Title: Signal transducer and activator of transcription (STAT3) in Macaca fascicularis [A0A2K5TRU8]

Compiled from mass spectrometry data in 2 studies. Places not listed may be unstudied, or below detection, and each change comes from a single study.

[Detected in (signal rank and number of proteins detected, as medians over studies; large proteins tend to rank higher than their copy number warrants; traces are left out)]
* spinal cord — rank 410 of 5200 (1 study)
* cerebral cortex — rank 1100 of 5300 (1 study)
* liver — rank 1500 of 4300 (1 study)